== PA3727 (phospholipase D) in Pseudomonas aeruginosa ==

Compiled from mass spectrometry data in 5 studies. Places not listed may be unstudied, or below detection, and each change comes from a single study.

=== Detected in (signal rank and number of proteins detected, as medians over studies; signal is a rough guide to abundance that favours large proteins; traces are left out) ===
* cultured cells [rank 1600 of 3800 (4 studies, 1400 to 2700)]
* cultured cells (Pseudomonas aeruginosa with Pseudomonas phage phiKZ) [rank 1700 of 3300 (1 study)]

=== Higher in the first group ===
* Pseudomonas aeruginosa clinical isolate LESB58 grown in cation-adjusted Mueller-Hinton broth; carbenicillin (4 h) vs untreated 4 h control: 5.5-fold (n=4)